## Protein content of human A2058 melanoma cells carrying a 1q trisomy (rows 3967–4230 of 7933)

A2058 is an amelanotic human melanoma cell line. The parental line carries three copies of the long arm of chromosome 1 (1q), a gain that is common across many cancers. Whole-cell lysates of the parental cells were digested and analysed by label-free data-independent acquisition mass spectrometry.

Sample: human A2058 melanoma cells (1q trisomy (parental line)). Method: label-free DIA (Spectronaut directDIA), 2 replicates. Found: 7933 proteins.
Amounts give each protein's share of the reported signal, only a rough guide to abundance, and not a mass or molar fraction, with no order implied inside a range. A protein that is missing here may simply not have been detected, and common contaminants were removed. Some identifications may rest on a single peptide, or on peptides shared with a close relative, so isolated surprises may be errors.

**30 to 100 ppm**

- ANKS1A
- ATP2C1
- ATP6AP2
- C9orf78
- CCDC9
- CDK6
- CHCHD1
- COG8
- COPS7B
- DAPK3
- DBN1
- DCUN1D5
- DHX34
- DICER1
- EBAG9
- EEFSEC
- ERI3
- EXOC8
- FAM114A1
- FMR1
- GJA1
- GOLIM4
- GOLM2
- GPX4
- GRIPAP1
- GTPBP10
- HDHD3
- IFIH1
- ITGB5
- KDM2A
- KDSR
- KIF4A
- KLHDC4
- KPNA5
- LAMC2
- METTL2B
- MLF2
- MORC2
- MRPL57
- MT-ND6
- MTERF3
- NCOR2
- NME7
- PAK4
- PAM16
- PBRM1
- PCLAF
- PIK3R4
- PLXNA3
- POLR2J
- POLR3A
- PPIP5K2
- PRPF38B
- RBMXL1
- RPAIN
- SEC11C
- SEL1L
- SLC27A4
- SURF2
- TAF4
- TAP1
- TFAP2A
- TOR3A
- TPRKB
- TSPAN4
- USP36
- VAMP3
- VPS33B
- WDR59
- WDR76
- XPO6
- XRCC4
- YIPF3
- YTHDC2
- ZC3H7B
- ZMYM2
- ZNFX1

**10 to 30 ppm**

- ABCB7
- ACBD5
- ACOT11
- ACSF2
- AFAP1
- AGAP3
- AGPAT5
- AIRIM
- AKT2
- ANAPC13
- ARL2
- ARMC1
- ARMC9
- ATG4B
- ATG9A
- ATPAF1
- BOLA1
- BPHL
- BRCC3
- BUD13
- C19orf25
- C2CD5
- CA14
- CADM4
- CBS
- CCNYL1
- CD276
- CDC20
- CENPP
- CENPV
- CEP43
- CLDN12
- CNOT11
- COG2
- COG6
- COX14
- COX7A2L
- CPQ
- CRABP1
- CRAT
- CRYL1
- CSNK1G1
- CTSV
- CYB5A
- DAXX
- DCTN5
- DDX52
- DHODH
- DLG1
- DMAP1
- DOCK1
- DPAGT1
- DPH2
- EIF4A2
- ELMO2
- ENG
- ERCC6L
- ERGIC2
- FAM210B
- FARS2
- FBXL6
- FLYWCH2
- FNBP4
- GATB
- GATC
- GGCX
- GK/GK3
- GOLGA4
- GOSR1
- GOSR2
- GPATCH8
- GPR180
- H2AX
- HEMK2
- IBA57
- IFIT5
- INTS12
- INTS4
- ITGA2
- ITSN1
- KCMF1
- KTI12
- MCM3AP
- MCTP2
- ME3
- MFN2
- MIA3
- MIEF1
- MPI
- MRM2
- MRPL48
- MRPS33
- NAXD
- NBEAL2
- NCS1
- NDRG2
- NDUFA12
- NFKBIB
- NGRN
- NID1
- NIPA2
- NMI
- NOA1
- OSBPL11
- OSTM1
- PARP4
- PBX2
- PDCD2
- PGPEP1
- PHKB
- PHLPP1
- PI4KA
- PIN1
- PLD3
- PLP1
- PNISR
- POU3F2
- PRKAR2B
- PRRC2B
- PTK7
- PTPN9
- PXK
- PXMP2
- RAB24
- RAB27B
- RABGAP1
- RACGAP1
- RBM19
- RBM33
- RBM7
- RECQL5
- RHBDD2
- RIPK2
- RNF181
- RP9
- RPL26L1
- RRAS
- RTF2
- RWDD4
- SASH1
- SCOC
- SDF4
- SELENOM
- SEMA4C
- SGK3
- SH3GLB2
- SHCBP1
- SIRT5
- SLC25A32
- SLIT1
- SMPD1
- SNX18
- SPAST
- SPRYD7
- SPTBN2
- SPTLC1
- STXBP4
- SV2A
- TAPBP
- TARS2
- TAX1BP1
- TBC1D5
- TCEAL4
- TET1
- TMEM30A
- TMEM51
- TOR4A
- TRAPPC2L
- TRIM32
- TRMT5
- TSPAN13
- TTK
- UBR1
- UBXN4
- UFSP2
- UGT8
- UQCC1
- VMP1
- VPS13D
- VPS26B
- VPS35L
- ZBTB8OS
- ZC3H7A
- ZCCHC17
- ZMIZ2
- ZSWIM8
- ZWILCH